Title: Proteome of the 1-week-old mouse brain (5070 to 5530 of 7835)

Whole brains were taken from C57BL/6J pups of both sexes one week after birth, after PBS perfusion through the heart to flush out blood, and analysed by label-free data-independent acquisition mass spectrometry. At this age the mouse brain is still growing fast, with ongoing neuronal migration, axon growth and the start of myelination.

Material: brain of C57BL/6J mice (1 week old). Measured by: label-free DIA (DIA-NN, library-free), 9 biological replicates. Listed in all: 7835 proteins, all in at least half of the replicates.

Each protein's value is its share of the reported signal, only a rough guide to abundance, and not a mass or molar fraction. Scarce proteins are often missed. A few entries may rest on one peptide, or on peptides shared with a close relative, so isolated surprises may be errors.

rank	gene name	description	share (ppm)	detected in
5070	Rras	Ras-related protein R-Ras	12	9/9
5071	Ubac2	Ubiquitin-associated domain-containing protein 2	12	9/9
5072	Med10	Mediator of RNA polymerase II transcription subunit 10	12	8/9
5073	Ano8	Anoctamin-8	12	9/9
5074	Wdr43	WD repeat-containing protein 43	12	9/9
5075	Fam47e	Family with sequence similarity 47, member E	12	7/9
5076	Rbbp5	Retinoblastoma-binding protein 5	12	9/9
5077	Ehmt2	Histone-lysine N-methyltransferase EHMT2	12	9/9
5078	Tmem181a	Transmembrane protein 181A	12	9/9
5079	Chn1	N-chimaerin	12	9/9
5080	Magi3	Membrane-associated guanylate kinase, WW and PDZ domain-containing protein 3	12	9/9
5081	Fndc3a	Fibronectin type-III domain-containing protein 3A	12	9/9
5082	Ache	Acetylcholinesterase	12	9/9
5083	Cdk14	Cyclin-dependent kinase 14	12	9/9
5084	Atg4b	Cysteine protease ATG4B	12	9/9
5085	Itgb8	Integrin beta-8	12	9/9
5086	Wdr74	WD repeat-containing protein 74	12	9/9
5087	Adhfe1	Hydroxyacid-oxoacid transhydrogenase, mitochondrial	12	9/9
5088	Brd9	Bromodomain-containing protein 9	12	9/9
5089	Dctpp1	dCTP pyrophosphatase 1	12	9/9
5090	Osbpl6	Oxysterol-binding protein-related protein 6	12	9/9
5091	Cd34	Hematopoietic progenitor cell antigen CD34	12	8/9
5092	Gmeb2	Glucocorticoid modulatory element-binding protein 2	12	8/9
5093	Lgi2	Leucine-rich repeat LGI family member 2	12	9/9
5094	Fam98c	Family with sequence similarity 98, member C	12	9/9
5095	Lipa	Lysosomal acid lipase/cholesteryl ester hydrolase	12	8/9
5096	Sulf1	Extracellular sulfatase Sulf-1	12	9/9
5097	Wdr41	WD repeat-containing protein 41	12	9/9
5098	Btbd17	BTB/POZ domain-containing protein 17	12	9/9
5099	Morf4l1	Mortality factor 4-like protein 1	12	9/9
5100	Sugp1	SURP and G-patch domain-containing protein 1	12	9/9
5101	Sphk2	Sphingosine kinase 2	12	9/9
5102	Garnl3	GTPase-activating Rap/Ran-GAP domain-like protein 3	12	9/9
5103	Pla2g4a	Cytosolic phospholipase A2	12	5/9
5104	Ndn	Necdin	12	9/9
5105	Sidt2	SID1 transmembrane family member 2	12	9/9
5106	Necab1	N-terminal EF-hand calcium-binding protein 1	12	9/9
5107	Atg2b	Autophagy-related protein 2 homolog B	12	9/9
5108	Iqgap2	Ras GTPase-activating-like protein IQGAP2	12	9/9
5109	Celf3	CUGBP Elav-like family member 3	12	9/9
5110	Fbxo42	F-box only protein 42	12	9/9
5111	Enpp3	Ectonucleotide pyrophosphatase/phosphodiesterase family member 3	12	5/9
5112	Nelfb	Negative elongation factor B	12	9/9
5113	Nosip	Nitric oxide synthase-interacting protein	12	9/9
5114	Gria4	Glutamate receptor 4	12	9/9
5115	Baz2a	Bromodomain adjacent to zinc finger domain protein 2A	12	9/9
5116	Prkab1	5'-AMP-activated protein kinase subunit beta-1	12	9/9
5117	Habp4	Intracellular hyaluronan-binding protein 4	12	9/9
5118	Znrf2	E3 ubiquitin-protein ligase ZNRF2	12	9/9
5119	Mrpl20	Large ribosomal subunit protein bL20m	12	9/9
5120	Spta1	Spectrin alpha chain, erythrocytic 1	12	5/9
5121	Irf3	Interferon regulatory factor 3	12	9/9
5122	Ythdf2	YTH domain-containing family protein 2	12	9/9
5123	Pecam1	Platelet endothelial cell adhesion molecule	12	9/9
5124	Gm56451	Predicted gene, 56451	12	8/9
5125	Lmcd1	LIM and cysteine-rich domains protein 1	12	9/9
5126	Bscl2	Seipin	12	9/9
5127	Acsl5	Long-chain-fatty-acid--CoA ligase 5	12	9/9
5128	Steap3	Metalloreductase STEAP3	12	8/9
5129	Pmch	Pro-MCH	12	9/9
5130	Arhgef9	Rho guanine nucleotide exchange factor 9	12	9/9
5131	Erap1	Endoplasmic reticulum aminopeptidase 1	12	9/9
5132	Mrpl34	Large ribosomal subunit protein bL34m	12	9/9
5133	Rpf2	Ribosome production factor 2 homolog	12	9/9
5134	Anapc7	Anaphase-promoting complex subunit 7	12	9/9
5135	Nectin3	Nectin-3	12	9/9
5136	Gramd4	GRAM domain-containing protein 4	12	9/9
5137	Sgpp1	Sphingosine-1-phosphate phosphatase 1	12	9/9
5138	Cemip2	Cell surface hyaluronidase	12	9/9
5139	Sorl1	Sortilin-related receptor	12	9/9
5140	Gdpd2	Glycerophosphoinositol inositolphosphodiesterase GDPD2	12	9/9
5141	Ccdc141	Coiled-coil domain-containing protein 141	12	9/9
5142	H6pd	GDH/6PGL endoplasmic bifunctional protein	12	9/9
5143	Phaf1	Phagosome assembly factor 1	12	9/9
5144	Aph1a	Gamma-secretase subunit APH-1A	12	8/9
5145	Anxa11	Annexin A11	12	9/9
5146	Bsdc1	BSD domain-containing protein 1	12	9/9
5147	Ift25	Intraflagellar transport protein 25 homolog	12	9/9
5148	Stk16	Serine/threonine-protein kinase 16	12	7/9
5149	Smad1	Mothers against decapentaplegic homolog 1	12	9/9
5150	Pes1	Pescadillo homolog	12	9/9
5151	Nelfa	Negative elongation factor A	12	9/9
5152	Snx7	Sorting nexin-7	12	9/9
5153	Tusc2	Tumor suppressor candidate 2	12	9/9
5154	Rgs20	Regulator of G-protein signaling 20	12	9/9
5155	Sts	Steryl-sulfatase	12	9/9
5156	Aftph	Aftiphilin	12	9/9
5157	Kcna6	Potassium voltage-gated channel subfamily A member 6	12	9/9
5158	Snrk	SNF-related serine/threonine-protein kinase	12	9/9
5159	Kct2	Keratinocyte-associated transmembrane protein 2	12	9/9
5160	L2hgdh	L-2-hydroxyglutarate dehydrogenase, mitochondrial	12	9/9
5161	Zdhhc3	Palmitoyltransferase ZDHHC3	12	8/9
5162	Xpnpep3	Xaa-Pro aminopeptidase 3	12	9/9
5163	Dlgap1	Disks large-associated protein 1	12	9/9
5164	Sars2	Serine--tRNA ligase, mitochondrial	12	9/9
5165	Lynx1	Ly-6/neurotoxin-like protein 1	12	9/9
5166	Zfand2b	AN1-type zinc finger protein 2B	12	9/9
5167	Plod3	Multifunctional procollagen lysine hydroxylase and glycosyltransferase LH3	12	9/9
5168	Pex1	Peroxisomal ATPase PEX1	12	9/9
5169	Rbsn	Rabenosyn-5	12	9/9
5170	Tmem41a	Transmembrane protein 41A	12	8/9
5171	Tbc1d9	TBC1 domain family member 9	12	7/9
5172	Lrrc73	Gm88 protein	12	9/9
5173	Tp53bp2	Apoptosis-stimulating of p53 protein 2	12	9/9
5174	Islr	Immunoglobulin superfamily containing leucine-rich repeat protein	12	9/9
5175	Prodh	Proline dehydrogenase 1, mitochondrial	12	9/9
5176	Fbxl15	F-box/LRR-repeat protein 15	12	9/9
5177	Plp2	Proteolipid protein 2	12	6/9
5178	Cnn2	Calponin-2	12	8/9
5179	Iap	IgE-binding protein	12	6/9
5180	Tcp11l1	T-complex protein 11-like protein 1	12	9/9
5181	Fbxl20	F-box/LRR-repeat protein 20	12	9/9
5182	Hscb	Iron-sulfur cluster co-chaperone protein HscB	12	9/9
5183	Smoc1	SPARC-related modular calcium-binding protein 1	12	9/9
5184	Svip	Small VCP/p97-interacting protein	12	9/9
5185	Trappc13	Trafficking protein particle complex subunit 13	12	9/9
5186	Pnkd	Probable thioesterase PNKD	12	9/9
5187	Sptlc1	Serine palmitoyltransferase 1	12	9/9
5188	Nherf2	Na(+)/H(+) exchange regulatory cofactor NHE-RF2	12	9/9
5189	Nemf	Ribosome quality control complex subunit NEMF	12	9/9
5190	Dmap1	DNA methyltransferase 1-associated protein 1	12	9/9
5191	Coq6	Ubiquinone biosynthesis monooxygenase COQ6, mitochondrial	12	9/9
5192	Clgn	Calmegin	12	9/9
5193	Capn7	Calpain-7	12	9/9
5194	Dhrs7	Dehydrogenase/reductase SDR family member 7	12	9/9
5195	Pnisr	Arginine/serine-rich protein PNISR	12	9/9
5196	Dock11	Dedicator of cytokinesis protein 11	12	9/9
5197	Jam3	Junctional adhesion molecule C	12	9/9
5198	Dnaja4	DnaJ homolog subfamily A member 4	12	9/9
5199	Sorbs3	Vinexin	11	9/9
5200	Txnrd3	Thioredoxin reductase 3	11	9/9
5201	Slc2a13	Proton myo-inositol cotransporter	11	9/9
5202	Nme7	Nucleoside diphosphate kinase homolog 7	11	9/9
5203	Larp4	La-related protein 4	11	9/9
5204	Lama1	Laminin subunit alpha-1	11	9/9
5205	Fga	Fibrinogen alpha chain	11	8/9
5206	Dlgap3	Disks large-associated protein 3	11	9/9
5207	Lsr	Lipolysis-stimulated lipoprotein receptor	11	9/9
5208	Abcd1	ATP-binding cassette sub-family D member 1	11	9/9
5209	Utp20	Small subunit processome component 20 homolog	11	9/9
5210	Bloc1s3	Biogenesis of lysosome-related organelles complex 1 subunit 3	11	9/9
5211	Tram1	Translocating chain-associated membrane protein 1	11	9/9
5212	Echdc2	Enoyl-CoA hydratase domain-containing protein 2, mitochondrial	11	7/9
5213	P3h1	Prolyl 3-hydroxylase 1	11	7/9
5214	Thg1l	Probable tRNA(His) guanylyltransferase	11	9/9
5215	Sh3bp4	SH3 domain-binding protein 4	11	9/9
5216	C3	Complement C3	11	9/9
5217	Bak1	Bcl-2 homologous antagonist/killer	11	9/9
5218	Cfap418	Cilia- and flagella-associated protein 418	11	9/9
5219	Trim47	E3 ubiquitin-protein ligase TRIM47	11	9/9
5220	Tbr1	T-box brain protein 1	11	9/9
5221	Sfrp1	Secreted frizzled-related protein 1	11	9/9
5222	Itpk1	Inositol-tetrakisphosphate 1-kinase	11	9/9
5223	Serpina3n	Serine protease inhibitor A3N	11	9/9
5224	Fez1	Fasciculation and elongation protein zeta-1	11	9/9
5225	Ift27	Intraflagellar transport protein 27 homolog	11	9/9
5226	Hsd17b7	3-keto-steroid reductase/17-beta-hydroxysteroid dehydrogenase 7	11	9/9
5227	Nelfcd	Negative elongation factor D	11	9/9
5228	Sema4g	Semaphorin-4G	11	9/9
5229	Cog2	Conserved oligomeric Golgi complex subunit 2	11	9/9
5230	R3hdm1	R3H domain-containing 1	11	9/9
5231	Brix1	Ribosome biogenesis protein BRX1 homolog	11	9/9
5232	Colgalt1	Procollagen galactosyltransferase 1	11	9/9
5233	Ccdc12	Coiled-coil domain-containing protein 12	11	7/9
5234	Ppfia4	Liprin-alpha 4	11	9/9
5235	Chrm1	Muscarinic acetylcholine receptor M1	11	9/9
5236	Ttc39b	Tetratricopeptide repeat protein 39B	11	9/9
5237	Zmym2	Zinc finger MYM-type protein 2	11	9/9
5238	Tax1bp1	Tax1-binding protein 1 homolog	11	9/9
5239	Ipcef1	Interactor protein for cytohesin exchange factors 1	11	9/9
5240	Pcdh8	Protocadherin-8	11	9/9
5241	Cwf19l1	CWF19-like protein 1	11	9/9
5242	Gnpat	Dihydroxyacetone phosphate acyltransferase	11	9/9
5243	IntS13	Integrator complex subunit 13	11	9/9
5244	Wls	Protein wntless homolog	11	9/9
5245	Cx3cl1	Fractalkine	11	9/9
5246	R3hdm2	R3H domain-containing protein 2	11	9/9
5247	Prpf39	Pre-mRNA-processing factor 39	11	8/9
5248	Tnrc6b	Trinucleotide repeat-containing gene 6B protein	11	9/9
5249	Med17	Mediator of RNA polymerase II transcription subunit 17	11	9/9
5250	Col24a1	Collagen alpha-1(XXIV) chain	11	6/9
5251	Hdac5	Histone deacetylase 5	11	9/9
5252	Cep41	Centrosomal protein of 41 kDa	11	9/9
5253	Rock1	Rho-associated protein kinase 1	11	9/9
5254	Ankrd13d	Ankyrin repeat domain-containing protein 13D	11	9/9
5255	Tbc1d5	TBC1 domain family member 5	11	9/9
5256	Anapc13	Anaphase-promoting complex subunit 13	11	5/9
5257	Flrt2	Leucine-rich repeat transmembrane protein FLRT2	11	9/9
5258	Wdr54	WD repeat-containing protein 54	11	9/9
5259	Sin3b	Paired amphipathic helix protein Sin3b	11	9/9
5260	Oxsm	3-oxoacyl-[acyl-carrier-protein] synthase, mitochondrial	11	9/9
5261	Kif13b	Kinesin family member 13B	11	9/9
5262	Slc11a2	Natural resistance-associated macrophage protein 2	11	9/9
5263	Upf2	Regulator of nonsense transcripts 2	11	9/9
5264	Cnot11	CCR4-NOT transcription complex subunit 11	11	9/9
5265	Atf7ip	Activating transcription factor 7-interacting protein 1	11	9/9
5266	Ptprm	Receptor-type tyrosine-protein phosphatase mu	11	9/9
5267	B3galt6	Beta-1,3-galactosyltransferase 6	11	9/9
5268	Hax1	HCLS1-associated protein X-1	11	9/9
5269	Rnaset2a/Rnaset2b	Ribonuclease T2-A	11	9/9
5270	Pzp	Pregnancy zone protein	11	7/9
5271	Slc18a2	Synaptic vesicular amine transporter	11	9/9
5272	Rusf1	RUS family member 1	11	8/9
5273	Rbbp6	E3 ubiquitin-protein ligase RBBP6	11	9/9
5274	Mt1	Metallothionein-1	11	9/9
5275	Ccdc90b	Coiled-coil domain-containing protein 90B, mitochondrial	11	9/9
5276	Kdm5c	Lysine-specific demethylase 5C	11	9/9
5277	Zc3h11a	Zinc finger CCCH domain-containing protein 11A	11	9/9
5278	Kti12	Protein KTI12 homolog	11	9/9
5279	Polr1e	DNA-directed RNA polymerase I subunit RPA49	11	7/9
5280	Nup43	Nucleoporin Nup43	11	9/9
5281	Tmcc2	Transmembrane and coiled-coil domains protein 2	11	9/9
5282	Pptc7	Protein phosphatase PTC7 homolog	11	9/9
5283	Grp	Gastrin-releasing peptide	11	9/9
5284	Cxxc1	CXXC-type zinc finger protein 1	11	9/9
5285	Tmem121b	Transmembrane protein 121B	11	9/9
5286	Fhod3	FH1/FH2 domain-containing protein 3	11	9/9
5287	Uxt	Protein UXT	11	9/9
5288	Usp11	Ubiquitin carboxyl-terminal hydrolase 11	11	9/9
5289	Slc7a11	Cystine/glutamate transporter	11	9/9
5290	Impa2	Inositol monophosphatase 2	11	9/9
5291	Hycc1	Hyccin	11	9/9
5292	Rrad	GTP-binding protein RAD	11	9/9
5293	Cdh10	Cadherin-10	11	9/9
5294	Mak16	Protein MAK16 homolog	11	9/9
5295	Commd8	COMM domain-containing protein 8	11	9/9
5296	Lmtk2	Serine/threonine-protein kinase LMTK2	11	9/9
5297	Bmp2k	BMP-2-inducible protein kinase	11	9/9
5298	Pnpla6	Patatin-like phospholipase domain-containing protein 6	11	9/9
5299	Ddrgk1	DDRGK domain-containing protein 1	11	9/9
5300	Usp32	Ubiquitin carboxyl-terminal hydrolase 32	11	9/9
5301	Cbll1	E3 ubiquitin-protein ligase Hakai	11	8/9
5302	Smim26	Gene model 561, (NCBI)	11	9/9
5303	Snx15	Sorting nexin-15	11	9/9
5304	Arhgef10l	Rho guanine nucleotide exchange factor 10-like protein	11	9/9
5305	Gfm2	Ribosome-releasing factor 2, mitochondrial	11	9/9
5306	Rrp9	U3 small nucleolar RNA-interacting protein 2	11	9/9
5307	Znf346	Zinc finger protein 346	11	9/9
5308	Fam171b	Protein FAM171B	11	9/9
5309	Ciao3	Cytosolic iron-sulfur assembly component 3	11	9/9
5310	Cbx4	E3 SUMO-protein ligase CBX4	11	9/9
5311	Ppip5k2	Inositol hexakisphosphate and diphosphoinositol-pentakisphosphate kinase 2	11	9/9
5312	Vezf1	Vascular endothelial zinc finger 1	11	9/9
5313	C2cd5	C2 domain-containing protein 5	11	9/9
5314	Dpf2	Zinc finger protein ubi-d4	11	9/9
5315	Ankle2	Ankyrin repeat and LEM domain-containing protein 2	11	9/9
5316	Brinp2	BMP/retinoic acid-inducible neural-specific protein 2	11	9/9
5317	Xpo4	Exportin-4	11	9/9
5318	Brd2	Bromodomain-containing protein 2	11	9/9
5319	G6pc3	Glucose-6-phosphatase 3	11	9/9
5320	Elof1	Transcription elongation factor 1 homolog	11	9/9
5321	Arrb2	Beta-arrestin-2	11	9/9
5322	Podxl	Podocalyxin	11	9/9
5323	Nr2f1	COUP transcription factor 1	11	9/9
5324	Skic3	Superkiller complex protein 3	11	9/9
5325	Syt11	Synaptotagmin-11	11	9/9
5326	Gpam	Glycerol-3-phosphate acyltransferase 1, mitochondrial	11	9/9
5327	Ubr7	Putative E3 ubiquitin-protein ligase UBR7	11	9/9
5328	Zftraf1	Zinc finger TRAF-type-containing protein 1	11	9/9
5329	Nradd	Death domain-containing membrane protein NRADD	11	9/9
5330	Rsf1	Remodeling and spacing factor 1	11	9/9
5331	Csmd2	CUB and Sushi multiple domains 2	11	9/9
5332	Clmn	Calmin	11	8/9
5333	Tstd3	Thiosulfate sulfurtransferase/rhodanese-like domain-containing protein 3	11	9/9
5334	Rfc4	Replication factor C subunit 4	11	9/9
5335	Ints11	Integrator complex subunit 11	11	9/9
5336	Rab3ip	Rab-3A-interacting protein	11	9/9
5337	Elapor1	Endosome/lysosome-associated apoptosis and autophagy regulator 1	11	9/9
5338	Cdc42ep1	Cdc42 effector protein 1	11	9/9
5339	Yap1	Transcriptional coactivator YAP1	11	8/9
5340	Alg9	Alpha-1,2-mannosyltransferase ALG9	11	9/9
5341	Cul7	Cullin-7	11	9/9
5342	Lrrn1	Leucine-rich repeat neuronal protein 1	11	9/9
5343	Rims3	Regulating synaptic membrane exocytosis protein 3	11	9/9
5344	Vps37c	Vacuolar protein sorting-associated protein 37C	11	9/9
5345	Pbxip1	Pre-B-cell leukemia transcription factor-interacting protein 1	11	9/9
5346	Egln1	Egl nine homolog 1	11	9/9
5347	Cacna1b	Voltage-dependent N-type calcium channel subunit alpha-1B	11	9/9
5348	Pgbd5	PiggyBac transposable element-derived protein 5	11	9/9
5349	Ube2g2	Ubiquitin-conjugating enzyme E2 G2	11	9/9
5350	Dennd1a	DENN domain-containing protein 1A	11	9/9
5351	Rcor1	REST corepressor 1	11	9/9
5352	Ggh	Gamma-glutamyl hydrolase	11	9/9
5353	Snx24	Sorting nexin-24	11	9/9
5354	Gpc6	Glypican-6	11	9/9
5355	Zmat2	Zinc finger matrin-type protein 2	11	9/9
5356	Cpne8	Copine-8	11	9/9
5357	Ppp1r12b	Protein phosphatase 1 regulatory subunit 12B	11	9/9
5358	Smg1	Serine/threonine-protein kinase SMG1	11	9/9
5359	Tmem94	Transmembrane protein 94	11	9/9
5360	Rabep2	Rab GTPase-binding effector protein 2	11	9/9
5361	Bbs7	BBSome complex member BBS7	11	9/9
5362	Arb2a	Cotranscriptional regulator ARB2A	11	9/9
5363	Tmem258	Dolichyl-diphosphooligosaccharide--protein glycosyltransferase subunit TMEM258	11	8/9
5364	Plcl1	Inactive phospholipase C-like protein 1	11	9/9
5365	Hmcn1	Hemicentin-1	11	6/9
5366	Ube3b	Ubiquitin-protein ligase E3B	11	9/9
5367	Itpka	Inositol-trisphosphate 3-kinase A	11	9/9
5368	Tox4	TOX high mobility group box family member 4	11	9/9
5369	Fam76b	Protein FAM76B	11	9/9
5370	Gab2	GRB2-associated-binding protein 2	11	9/9
5371	Fads3	Fatty acid desaturase 3	11	9/9
5372	Mad2l1	Mitotic spindle assembly checkpoint protein MAD2A	11	9/9
5373	Bop1	Ribosome biogenesis protein BOP1	11	9/9
5374	Pofut1	GDP-fucose protein O-fucosyltransferase 1	11	9/9
5375	Ugcg	Ceramide glucosyltransferase	11	9/9
5376	Pcdh19	Protocadherin-19	11	9/9
5377	Stx4	Syntaxin-4	11	7/9
5378	Cfap410	Cilia- and flagella-associated protein 410	11	9/9
5379	Nsd2	Histone-lysine N-methyltransferase NSD2	11	9/9
5380	Slc49a4	Solute carrier family 49 member 4	11	8/9
5381	Cadps2	Calcium-dependent secretion activator 2	11	9/9
5382	Ttc4	Tetratricopeptide repeat protein 4	11	9/9
5383	Morn4	MORN repeat-containing protein 4	11	9/9
5384	Slc30a7	Zinc transporter 7	11	9/9
5385	Mrps18c	Small ribosomal subunit protein bS18m	11	9/9
5386	Gatb	Glutamyl-tRNA(Gln) amidotransferase subunit B, mitochondrial	11	9/9
5387	Wdhd1	WD repeat and HMG-box DNA-binding protein 1	11	9/9
5388	Spats2	Spermatogenesis-associated serine-rich protein 2	11	9/9
5389	Vps39	Vam6/Vps39-like protein	11	9/9
5390	Eif4enif1	Eukaryotic translation initiation factor 4E transporter	11	9/9
5391	Nol3	Nucleolar protein 3	11	9/9
5392	Dync2h1	Cytoplasmic dynein 2 heavy chain 1	11	9/9
5393	Galnt11	Polypeptide N-acetylgalactosaminyltransferase 11	11	8/9
5394	Zeb2	Zinc finger E-box-binding homeobox 2	11	9/9
5395	Exoc3l2	Exocyst complex component 3-like 2	11	7/9
5396	Tub	Tubby protein	11	9/9
5397	Homer2	Homer protein homolog 2	11	9/9
5398	Yrdc	Threonylcarbamoyl-AMP synthase	11	9/9
5399	Tut7	Terminal uridylyltransferase 7	11	9/9
5400	Q3TQI7	Splicing factor C9orf78 homolog	11	9/9
5401	Trpv2	Transient receptor potential cation channel subfamily V member 2	11	9/9
5402	Ears2	Nondiscriminating glutamyl-tRNA synthetase EARS2, mitochondrial	11	9/9
5403	Ubl3	Ubiquitin-like protein 3	11	9/9
5404	Cdk4	Cyclin-dependent kinase 4	11	9/9
5405	Man2a1	Alpha-mannosidase 2	11	9/9
5406	Tcf25	Ribosome quality control complex subunit TCF25	11	9/9
5407	Begain	Brain-enriched guanylate kinase-associated protein	11	9/9
5408	Dnaaf10	Dynein axonemal assembly factor 10	11	9/9
5409	Cers4	Ceramide synthase 4	10	9/9
5410	Bnip3l	BCL2/adenovirus E1B 19 kDa protein-interacting protein 3-like	10	9/9
5411	Utp15	U3 small nucleolar RNA-associated protein 15 homolog	10	9/9
5412	Mindy3	Ubiquitin carboxyl-terminal hydrolase MINDY-3	10	9/9
5413	Prkcz	Protein kinase C zeta type	10	9/9
5414	Miga2	Mitoguardin 2	10	9/9
5415	Cep97	Centrosomal protein of 97 kDa	10	8/9
5416	Ccdc177	Coiled-coil domain-containing protein 177	10	9/9
5417	Med1	Mediator of RNA polymerase II transcription subunit 1	10	9/9
5418	Dnajc16	DnaJ homolog subfamily C member 16	10	9/9
5419	Nf2	Merlin	10	9/9
5420	Scfd2	Sec1 family domain-containing protein 2	10	9/9
5421	Tomm40l	Mitochondrial import receptor subunit TOM40B	10	9/9
5422	Imp3	U3 small nucleolar ribonucleoprotein protein IMP3	10	9/9
5423	Cox14	Cytochrome c oxidase assembly protein COX14	10	5/9
5424	Col3a1	Collagen alpha-1(III) chain	10	9/9
5425	Ints12	Integrator complex subunit 12	10	6/9
5426	Trip4	Activating signal cointegrator 1	10	9/9
5427	Lpar1	Lysophosphatidic acid receptor 1	10	9/9
5428	Ssbp3	Single-stranded DNA-binding protein 3	10	9/9
5429	Bltp3b	Bridge-like lipid transfer protein family member 3B	10	9/9
5430	Wwox	WW domain-containing oxidoreductase	10	9/9
5431	S100a5	Protein S100-A5	10	7/9
5432	Dab1	Disabled homolog 1	10	9/9
5433	Apba3	Amyloid-beta A4 precursor protein-binding family A member 3	10	8/9
5434	Mdn1	Midasin	10	9/9
5435	Mrps14	Small ribosomal subunit protein uS14m	10	8/9
5436	Rnf213	E3 ubiquitin-protein ligase RNF213	10	9/9
5437	Camk2n1	Calcium/calmodulin-dependent protein kinase II inhibitor 1	10	9/9
5438	Sc5d	Lathosterol oxidase	10	9/9
5439	Mpv17	Mitochondrial inner membrane protein Mpv17	10	9/9
5440	Atpaf1	ATP synthase mitochondrial F1 complex assembly factor 1	10	9/9
5441	Grin3a	Glutamate receptor ionotropic, NMDA 3A	10	9/9
5442	Tm2d3	TM2 domain-containing protein 3	10	9/9
5443	Abca5	Cholesterol transporter ABCA5	10	9/9
5444	Tmsb4x	Thymosin beta-4	10	6/9
5445	Stxbp3	Syntaxin-binding protein 3	10	9/9
5446	Ascc1	Activating signal cointegrator 1 complex subunit 1	10	9/9
5447	F13b	Coagulation factor XIII B chain	10	7/9
5448	Exosc5	Exosome complex component RRP46	10	9/9
5449	Pex16	Peroxisomal membrane protein PEX16	10	9/9
5450	Cdc34	Ubiquitin-conjugating enzyme E2 R1	10	9/9
5451	Slc9a1	Sodium/hydrogen exchanger 1	10	9/9
5452	Cic	Protein capicua homolog	10	9/9
5453	Rfc5	Replication factor C subunit 5	10	9/9
5454	Rmc1	Regulator of MON1-CCZ1 complex	10	9/9
5455	Tmed5	Transmembrane emp24 domain-containing protein 5	10	9/9
5456	Sbf2	Myotubularin-related protein 13	10	9/9
5457	Exosc4	Exosome complex component RRP41	10	9/9
5458	Cnnm2	Metal transporter CNNM2	10	9/9
5459	Tmem47	Transmembrane protein 47	10	7/9
5460	Tmem87b	Transmembrane protein 87B	10	9/9
5461	Cyp2j6	Cytochrome P450 2J6	10	9/9
5462	Stk11	Serine/threonine-protein kinase STK11	10	9/9
5463	Psmg3	Proteasome assembly chaperone 3	10	9/9
5464	Fbln5	Fibulin-5	10	9/9
5465	Sqor	Sulfide:quinone oxidoreductase, mitochondrial	10	9/9
5466	Xrcc6	X-ray repair cross-complementing protein 6	10	9/9
5467	Mta3	Metastasis-associated protein MTA3	10	9/9
5468	Ssbp4	Single stranded DNA-binding protein 4	10	9/9
5469	Sil1	Nucleotide exchange factor SIL1	10	9/9
5470	Pdia5	Protein disulfide-isomerase A5	10	9/9
5471	Sema4c	Semaphorin-4C	10	9/9
5472	Slc35e1	Solute carrier family 35 member E1	10	9/9
5473	Tmem129	E3 ubiquitin-protein ligase TM129	10	9/9
5474	Setd7	Histone-lysine N-methyltransferase SETD7	10	9/9
5475	Tsr1	Pre-rRNA-processing protein TSR1 homolog	10	9/9
5476	Bet1l	BET1-like protein	10	9/9
5477	Epn3	Epsin-3	10	9/9
5478	Cdk19	Cyclin-dependent kinase 19	10	9/9
5479	Aldh16a1	Aldehyde dehydrogenase family 16 member A1	10	9/9
5480	Lrch2	Leucine-rich repeat and calponin homology domain-containing protein 2	10	9/9
5481	Ypel5	Protein yippee-like 5	10	9/9
5482	Tsen34	tRNA-splicing endonuclease subunit Sen34	10	9/9
5483	Ndc1	Nucleoporin NDC1	10	9/9
5484	Mgrn1	E3 ubiquitin-protein ligase MGRN1	10	9/9
5485	Tspan2	Tetraspanin-2	10	7/9
5486	Znf22	Zinc finger protein 22	10	9/9
5487	Nkrf	NF-kappa-B-repressing factor	10	9/9
5488	Mb21d2	Nucleotidyltransferase MB21D2	10	9/9
5489	Dchs1	Protocadherin-16	10	9/9
5490	Terf2	Telomeric repeat-binding factor 2	10	9/9
5491	Exosc2	Exosome complex component RRP4	10	9/9
5492	Cds1	Phosphatidate cytidylyltransferase 1	10	9/9
5493	Cdk12	Cyclin-dependent kinase 12	10	9/9
5494	Spock1	Testican-1	10	9/9
5495	Abcb10	ATP-binding cassette sub-family B member 10, mitochondrial	10	9/9
5496	Med25	Mediator of RNA polymerase II transcription subunit 25	10	9/9
5497	Tmem186	Transmembrane protein 186	10	9/9
5498	Rabepk	Rab9 effector protein with kelch motifs	10	9/9
5499	Trpm3	Transient receptor potential cation channel, subfamily M, member 3	10	9/9
5500	Edem3	ER degradation-enhancing alpha-mannosidase-like protein 3	10	9/9
5501	Epha7	Ephrin type-A receptor 7	10	9/9
5502	Rpl32-ps	Putative large ribosomal subunit protein eL32'	10	9/9
5503	Cxcl15	C-X-C motif chemokine 15	10	6/9
5504	Castor2	Cytosolic arginine sensor for mTORC1 subunit 2	10	9/9
5505	Serpinf2	Alpha-2-antiplasmin	10	9/9
5506	Ranbp10	Ran-binding protein 10	10	9/9
5507	Custos	Protein CUSTOS	10	9/9
5508	Gabrb1	Gamma-aminobutyric acid receptor subunit beta-1	10	9/9
5509	Polr2j	DNA-directed RNA polymerase II subunit RPB11	10	9/9
5510	Golga7	Golgin subfamily A member 7	10	9/9
5511	Kcnt1	Potassium channel subfamily T member 1	10	9/9
5512	Ddhd1	Phospholipase DDHD1	10	9/9
5513	Micu2	Calcium uptake protein 2, mitochondrial	10	9/9
5514	Mavs	Mitochondrial antiviral-signaling protein	10	9/9
5515	Paxbp1	PAX3- and PAX7-binding protein 1	10	9/9
5516	Parg	Poly(ADP-ribose) glycohydrolase	10	9/9
5517	Gm1604b	Gene model 1604B, (NCBI)	10	9/9
5518	Ints4	Integrator complex subunit 4	10	9/9
5519	Slc25a31	ADP/ATP translocase 4	10	9/9
5520	Ptpre	Receptor-type tyrosine-protein phosphatase epsilon	10	9/9
5521	Gtpbp4	GTP-binding protein 4	10	9/9
5522	Mrpl48	Large ribosomal subunit protein mL48	10	9/9
5523	B4gat1	Beta-1,4-glucuronyltransferase 1	10	9/9
5524	Dab2	Disabled homolog 2	10	9/9
5525	Tsc1	Hamartin	10	9/9
5526	Ankrd34a	Ankyrin repeat domain 34A	10	9/9
5527	Yipf3	Protein YIPF3	10	9/9
5528	Kbtbd2	Kelch repeat and BTB domain-containing protein 2	10	9/9
5529	Arl5a	ADP-ribosylation factor-like protein 5A	10	9/9
5530	Celsr2	Cadherin EGF LAG seven-pass G-type receptor 2	10	9/9